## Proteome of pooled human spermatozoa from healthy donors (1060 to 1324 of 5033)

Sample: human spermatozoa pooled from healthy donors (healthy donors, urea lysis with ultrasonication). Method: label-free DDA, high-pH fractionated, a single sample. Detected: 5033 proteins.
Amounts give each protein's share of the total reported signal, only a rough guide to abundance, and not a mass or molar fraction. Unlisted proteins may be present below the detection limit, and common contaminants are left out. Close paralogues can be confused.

| gene | protein name | abundance (ppm) |
| --- | --- | --- |
| ECI1 | Enoyl-CoA delta isomerase 1, mitochondrial | 110 |
| NUCB1 | Nucleobindin-1 | 110 |
| AP2M1 | AP-2 complex subunit mu | 110 |
| LOC122455342 | Uncharacterized protein | 110 |
| ACSBG2 | Long-chain-fatty-acid--CoA ligase ACSBG2 | 110 |
| SPMIP8 | Sperm microtubule inner protein 8 | 110 |
| ATP5IF1 | ATPase inhibitor, mitochondrial | 110 |
| GET3 | ATPase GET3 | 110 |
| PEX11B | Peroxisomal membrane protein 11B | 110 |
| PSMD10 | 26S proteasome non-ATPase regulatory subunit 10 | 110 |
| CFAP58 | Cilia- and flagella-associated protein 58 | 110 |
| PHKA2 | Phosphorylase b kinase regulatory subunit alpha, liver isoform | 110 |
| HECTD4 | Probable E3 ubiquitin-protein ligase HECTD4 | 110 |
| NEK9 | Serine/threonine-protein kinase Nek9 | 110 |
| SLC25A4 | ADP/ATP translocase 1 | 110 |
| COPS3 | COP9 signalosome complex subunit 3 | 110 |
| NADSYN1 | Glutamine-dependent NAD(+) synthetase | 110 |
| WASHC5 | WASH complex subunit 5 | 110 |
| RPL11 | Large ribosomal subunit protein uL5 | 110 |
| COPS7B | COP9 signalosome complex subunit 7b | 110 |
| TXNDC17 | Thioredoxin domain-containing protein 17 | 100 |
| CLMN | Calmin | 100 |
| CAMK1 | Calcium/calmodulin-dependent protein kinase type 1 | 100 |
| NDUFV1 | NADH dehydrogenase [ubiquinone] flavoprotein 1, mitochondrial | 100 |
| GNB1 | Guanine nucleotide-binding protein G(I)/G(S)/G(T) subunit beta-1 | 100 |
| GALK1 | Galactokinase | 100 |
| NAT1 | Arylamine N-acetyltransferase 1 | 100 |
| TSFM | Elongation factor Ts, mitochondrial | 100 |
| ARFGEF1 | Brefeldin A-inhibited guanine nucleotide-exchange protein 1 | 100 |
| DIP2A | Disco-interacting protein 2 homolog A | 100 |
| WDR77 | Methylosome protein WDR77 | 100 |
| MAOA | Amine oxidase [flavin-containing] A | 100 |
| GSTO1 | Glutathione S-transferase omega-1 | 100 |
| DBI | Acyl-CoA-binding protein | 100 |
| BIRC6 | Dual E2 ubiquitin-conjugating enzyme/E3 ubiquitin-protein ligase BIRC6 | 100 |
| SURF4 | Surfeit locus protein 4 | 100 |
| LGALSL | Galectin-related protein | 100 |
| PGM1 | Phosphoglucomutase-1 | 100 |
| APOE | Apolipoprotein E | 100 |
| TMOD3 | Tropomodulin-3 | 100 |
| UQCRQ | Cytochrome b-c1 complex subunit 8 | 100 |
| MMS19 | MMS19 nucleotide excision repair protein homolog | 100 |
| TEKTL1 | Tektin-like protein 1 | 100 |
| UBA7 | Ubiquitin-like modifier-activating enzyme 7 | 100 |
| GNE | Bifunctional UDP-N-acetylglucosamine 2-epimerase/N-acetylmannosamine kinase | 100 |
| EHD1 | EH domain-containing protein 1 | 100 |
| FXR1 | RNA-binding protein FXR1 | 100 |
| PHKG2 | Phosphorylase b kinase gamma catalytic chain, liver/testis isoform | 100 |
| TAGLN2 | Transgelin-2 | 100 |
| MYADM | Myeloid-associated differentiation marker | 100 |
| PRMT1 | Protein arginine N-methyltransferase 1 | 100 |
| GRK2 | Beta-adrenergic receptor kinase 1 | 100 |
| GEMIN4 | Gem-associated protein 4 | 100 |
| RPS6KA1 | Ribosomal protein S6 kinase alpha-1 | 100 |
| PPME1 | Protein phosphatase methylesterase 1 | 100 |
| DPYSL3 | Dihydropyrimidinase-related protein 3 | 100 |
| DRG2 | Developmentally-regulated GTP-binding protein 2 | 100 |
| DYNLT3 | Dynein light chain Tctex-type 3 | 100 |
| LGALS3BP | Galectin-3-binding protein | 100 |
| COG7 | Conserved oligomeric Golgi complex subunit 7 | 100 |
| PGRMC1 | Membrane-associated progesterone receptor component 1 | 100 |
| RAB8A | Ras-related protein Rab-8A | 100 |
| EIF3M | Eukaryotic translation initiation factor 3 subunit M | 100 |
| CERT1 | Ceramide transfer protein | 100 |
| ABCB6 | ATP-binding cassette sub-family B member 6 | 100 |
| ART3 | Ecto-ADP-ribosyltransferase 3 | 100 |
| PDHA1 | Pyruvate dehydrogenase E1 component subunit alpha, somatic form, mitochondrial | 99 |
| AACS | Acetoacetyl-CoA synthetase | 99 |
| GNAI3 | Guanine nucleotide-binding protein G(i) subunit alpha-3 | 99 |
| ECI2 | Enoyl-CoA delta isomerase 2 | 98 |
| CARS1 | Cysteine--tRNA ligase, cytoplasmic | 98 |
| PTGR2 | Prostaglandin reductase 2 | 98 |
| DDX19A/DDX19B | ATP-dependent RNA helicase DDX19A | 98 |
| PPP6R2 | Serine/threonine-protein phosphatase 6 regulatory subunit 2 | 97 |
| CHORDC1 | Cysteine and histidine-rich domain-containing protein 1 | 97 |
| GLRX3 | Glutaredoxin-3 | 97 |
| NEU1 | Sialidase-1 | 97 |
| PRDX3 | Thioredoxin-dependent peroxide reductase, mitochondrial | 97 |
| GYG1 | Glycogenin-1 | 97 |
| SPTLC3 | Serine palmitoyltransferase 3 | 97 |
| AP1B1 | AP-1 complex subunit beta-1 | 96 |
| RPS11 | Small ribosomal subunit protein uS17 | 96 |
| COASY | Bifunctional coenzyme A synthase | 96 |
| MLEC | Malectin | 96 |
| TXNRD2 | Thioredoxin reductase 2, mitochondrial | 96 |
| CBR3 | Carbonyl reductase [NADPH] 3 | 96 |
| SPMIP5 | Sperm-associated microtubule inner protein 5 | 96 |
| MVP | Major vault protein | 96 |
| FAF2 | FAS-associated factor 2 | 95 |
| ALDH2 | Aldehyde dehydrogenase, mitochondrial | 95 |
| CSNK2B | Casein kinase II subunit beta | 95 |
| CRYM | Ketimine reductase mu-crystallin | 95 |
| TUBB2B/TUBB2A | Tubulin beta-2B chain | 95 |
| GMPR | GMP reductase 1 | 95 |
| RAB3GAP1 | Rab3 GTPase-activating protein catalytic subunit | 95 |
| HDAC6 | Protein deacetylase HDAC6 | 95 |
| TMEM30A | Cell cycle control protein 50A | 95 |
| HVCN1 | Voltage-gated hydrogen channel 1 | 94 |
| EEFSEC | Selenocysteine-specific elongation factor | 94 |
| ERG28 | Ergosterol biosynthetic protein 28 homolog | 94 |
| MVK | Mevalonate kinase | 94 |
| HNMT | Histamine N-methyltransferase | 94 |
| HEBP2 | Heme-binding protein 2 | 94 |
| YWHAH | 14-3-3 protein eta | 94 |
| DPP3 | Dipeptidyl peptidase 3 | 94 |
| PANK4 | 4'-phosphopantetheine phosphatase | 94 |
| IST1 | IST1 homolog | 94 |
| GPS1 | COP9 signalosome complex subunit 1 | 93 |
| CYRIA | CYFIP-related Rac1 interactor A | 93 |
| ALDH4A1 | Delta-1-pyrroline-5-carboxylate dehydrogenase, mitochondrial | 93 |
| ODAD4 | Outer dynein arm-docking complex subunit 4 | 93 |
| ATP5MK | ATP synthase F(0) complex subunit k, mitochondrial | 93 |
| TRAP1 | Heat shock protein 75 kDa, mitochondrial | 93 |
| APOO | MICOS complex subunit MIC26 | 93 |
| MGST3 | Glutathione S-transferase 3, mitochondrial | 93 |
| LRRFIP1 | Leucine-rich repeat flightless-interacting protein 1 | 93 |
| CIMAP1A | Ciliary microtubule associated protein 1A | 93 |
| SSH3 | Protein phosphatase Slingshot homolog 3 | 93 |
| SEPTIN2 | Septin-2 | 92 |
| CLIP1 | CAP-Gly domain-containing linker protein 1 | 92 |
| EIF2B4 | Translation initiation factor eIF2B subunit delta | 92 |
| PSMB3 | Proteasome subunit beta type-3 | 92 |
| RALA | Ras-related protein Ral-A | 92 |
| CUL4A | Cullin-4A | 92 |
| ACOX1 | Peroxisomal acyl-coenzyme A oxidase 1 | 92 |
| AK7 | Adenylate kinase 7 | 92 |
| AQP7 | Aquaporin-7 | 92 |
| EPS8L2 | Epidermal growth factor receptor kinase substrate 8-like protein 2 | 92 |
| PPP4R1 | Serine/threonine-protein phosphatase 4 regulatory subunit 1 | 92 |
| SQSTM1 | Sequestosome-1 | 91 |
| DNAJC11 | DnaJ homolog subfamily C member 11 | 91 |
| EXOC5 | Exocyst complex component 5 | 91 |
| SPTBN2 | Spectrin beta chain, non-erythrocytic 2 | 91 |
| CPNE4 | Copine-4 | 91 |
| HSD17B10 | 3-hydroxyacyl-CoA dehydrogenase type-2 | 91 |
| AIFM1 | Apoptosis-inducing factor 1, mitochondrial | 91 |
| BAG2 | BAG family molecular chaperone regulator 2 | 91 |
| SEPTIN4 | Septin-4 | 91 |
| TMX4 | Thioredoxin-related transmembrane protein 4 | 91 |
| PMM2 | Phosphomannomutase 2 | 90 |
| AQP5 | Aquaporin-5 | 90 |
| TM9SF2 | Transmembrane 9 superfamily member 2 | 90 |
| PPP1CC | Serine/threonine-protein phosphatase PP1-gamma catalytic subunit | 90 |
| TOR2A | Torsin-2A | 90 |
| EPS15 | Epidermal growth factor receptor substrate 15 | 90 |
| VCL | Vinculin | 90 |
| SLK | STE20-like serine/threonine-protein kinase | 90 |
| LPCAT3 | Lysophospholipid acyltransferase 5 | 89 |
| STARD10 | START domain-containing protein 10 | 89 |
| PNP | Purine nucleoside phosphorylase | 89 |
| TKTL1 | Transketolase-like protein 1 | 89 |
| ACAA2 | 3-ketoacyl-CoA thiolase, mitochondrial | 89 |
| CBY2 | Protein chibby homolog 2 | 89 |
| SGSM3 | Small G protein signaling modulator 3 | 88 |
| CTSF | Cathepsin F | 88 |
| PPP2R5D | Serine/threonine-protein phosphatase 2A 56 kDa regulatory subunit delta isoform | 88 |
| BAG5 | BAG family molecular chaperone regulator 5 | 88 |
| CACYBP | Calcyclin-binding protein | 88 |
| FAM114A1 | Protein NOXP20 | 88 |
| CCDC63 | Coiled-coil domain-containing protein 63 | 88 |
| DHX29 | ATP-dependent RNA helicase DHX29 | 88 |
| PSAT1 | Phosphoserine aminotransferase | 88 |
| STAT5B | Signal transducer and activator of transcription 5B | 88 |
| UBE2N/UBE2NL | Ubiquitin-conjugating enzyme E2 N | 87 |
| WASHC4 | WASH complex subunit 4 | 87 |
| FKBP2 | Peptidyl-prolyl cis-trans isomerase FKBP2 | 87 |
| RAB25 | Ras-related protein Rab-25 | 87 |
| UBE2O | (E3-independent) E2 ubiquitin-conjugating enzyme | 87 |
| AK8 | Adenylate kinase 8 | 87 |
| STT3B | Dolichyl-diphosphooligosaccharide--protein glycosyltransferase subunit STT3B | 87 |
| HSPA13 | Heat shock 70 kDa protein 13 | 87 |
| MDK | Midkine | 87 |
| RPL15 | Large ribosomal subunit protein eL15 | 86 |
| FLOT2 | Flotillin-2 | 86 |
| PSMA8 | Proteasome subunit alpha-type 8 | 86 |
| NCSTN | Nicastrin | 86 |
| MANF | Mesencephalic astrocyte-derived neurotrophic factor | 86 |
| PPCS | Phosphopantothenate--cysteine ligase | 86 |
| TSPAN8 | Tetraspanin-8 | 86 |
| MYCBP | c-Myc-binding protein | 86 |
| ZC3HAV1 | Zinc finger CCCH-type antiviral protein 1 | 86 |
| CRYZ | Quinone oxidoreductase | 86 |
| H2AB2/H2AB1 | Histone H2A-Bbd type 2/3 | 85 |
| ATP2A3 | Sarcoplasmic/endoplasmic reticulum calcium ATPase 3 | 85 |
| LRRC23 | Leucine-rich repeat-containing protein 23 | 85 |
| TXNRD1 | Thioredoxin reductase 1, cytoplasmic | 85 |
| ATG3 | Ubiquitin-like-conjugating enzyme ATG3 | 85 |
| LYPLA2 | Acyl-protein thioesterase 2 | 85 |
| EXOC7 | Exocyst complex component 7 | 85 |
| DHRS7B | Dehydrogenase/reductase SDR family member 7B | 85 |
| RSPH6A | Radial spoke head protein 6 homolog A | 85 |
| PMVK | Phosphomevalonate kinase | 84 |
| IVD | Isovaleryl-CoA dehydrogenase, mitochondrial | 84 |
| RPL27A | Large ribosomal subunit protein uL15 | 84 |
| DGKA | Diacylglycerol kinase alpha | 84 |
| DDX6 | Probable ATP-dependent RNA helicase DDX6 | 84 |
| DOCK5 | Dedicator of cytokinesis protein 5 | 84 |
| CLPTM1 | Putative lipid scramblase CLPTM1 | 84 |
| SNAP23 | Synaptosomal-associated protein 23 | 84 |
| MACF1 | Microtubule-actin cross-linking factor 1, isoforms 1/2/3/4/5 | 84 |
| LAMC1 | Laminin subunit gamma-1 | 84 |
| ATG2B | Autophagy-related protein 2 homolog B | 83 |
| NGLY1 | Peptide-N(4)-(N-acetyl-beta-glucosaminyl)asparagine amidase | 83 |
| MAT2B | Methionine adenosyltransferase 2 subunit beta | 83 |
| RUFY1 | RUN and FYVE domain-containing protein 1 | 83 |
| APP | Amyloid-beta precursor protein | 83 |
| ARPC1A | Actin-related protein 2/3 complex subunit 1A | 83 |
| AGRN | Agrin | 83 |
| HYDIN | Hydrocephalus-inducing protein homolog | 83 |
| ALDH3A2 | Aldehyde dehydrogenase family 3 member A2 | 83 |
| ALDH1L1 | Cytosolic 10-formyltetrahydrofolate dehydrogenase | 83 |
| RHPN2 | Rhophilin-2 | 83 |
| PURA | Transcriptional activator protein Pur-alpha | 83 |
| UAP1 | UDP-N-acetylhexosamine pyrophosphorylase | 82 |
| KIF21A | Kinesin-like protein KIF21A | 82 |
| EIF2B1 | Translation initiation factor eIF2B subunit alpha | 82 |
| IFT172 | Intraflagellar transport protein 172 homolog | 82 |
| PATE2 | Prostate and testis expressed protein 2 | 82 |
| SUGT1 | Protein SGT1 homolog | 82 |
| FARSA | Phenylalanine--tRNA ligase alpha subunit | 82 |
| SBDS | Ribosome maturation protein SBDS | 81 |
| ZMPSTE24 | CAAX prenyl protease 1 homolog | 81 |
| EIF4G2 | Eukaryotic translation initiation factor 4 gamma 2 | 81 |
| COPS5 | COP9 signalosome complex subunit 5 | 81 |
| ANO7 | Anoctamin-7 | 81 |
| CYB5R2 | NADH-cytochrome b5 reductase 2 | 81 |
| ARPC5 | Actin-related protein 2/3 complex subunit 5 | 81 |
| MSLN | Mesothelin | 81 |
| SMPD4 | Sphingomyelin phosphodiesterase 4 | 81 |
| RAB21 | Ras-related protein Rab-21 | 81 |
| ERGIC3 | Endoplasmic reticulum-Golgi intermediate compartment protein 3 | 81 |
| RSPH14 | Radial spoke head 14 homolog | 81 |
| HGS | Hepatocyte growth factor-regulated tyrosine kinase substrate | 80 |
| COPE | Coatomer subunit epsilon | 80 |
| LRSAM1 | E3 ubiquitin-protein ligase LRSAM1 | 80 |
| GNA13 | Guanine nucleotide-binding protein subunit alpha-13 | 80 |
| MROH1 | Maestro heat-like repeat-containing protein family member 1 | 80 |
| WDFY1 | WD repeat and FYVE domain-containing protein 1 | 80 |
| ACAA1 | 3-ketoacyl-CoA thiolase, peroxisomal | 80 |
| NFS1 | Cysteine desulfurase | 80 |
| TRAPPC3 | Trafficking protein particle complex subunit 3 | 80 |
| GALC | Galactocerebrosidase | 79 |
| TSSK2 | Testis-specific serine/threonine-protein kinase 2 | 79 |
| TM9SF3 | Transmembrane 9 superfamily member 3 | 79 |
| RPS16 | Small ribosomal subunit protein uS9 | 79 |
| RALGAPA2 | Ral GTPase-activating protein subunit alpha-2 | 79 |
| ROPN1L | Ropporin-1-like protein | 79 |
| SNX2 | Sorting nexin-2 | 79 |
| GAS8 | Dynein regulatory complex subunit 4 | 78 |
| PEX19 | Peroxisomal biogenesis factor 19 | 78 |
| TPP1 | Tripeptidyl-peptidase 1 | 78 |
| MYDGF | Myeloid-derived growth factor | 78 |
| PARVA | Alpha-parvin | 78 |
| ERN1 | Serine/threonine-protein kinase/endoribonuclease IRE1 | 78 |
| CNOT1 | CCR4-NOT transcription complex subunit 1 | 78 |
| NF1 | Neurofibromin | 78 |
| PDE12 | 2',5'-phosphodiesterase 12 | 78 |
| GTPBP1 | GTP-binding protein 1 | 78 |
| PALS1 | Protein PALS1 | 78 |
| MCCC2 | Methylcrotonoyl-CoA carboxylase beta chain, mitochondrial | 78 |
| CAPS | Calcyphosin | 78 |
| SEC61A1 | Protein transport protein Sec61 subunit alpha isoform 1 | 78 |
| ITM2B | Integral membrane protein 2B | 78 |
| CHMP4A | Charged multivesicular body protein 4a | 77 |
| MMP2 | 72 kDa type IV collagenase | 77 |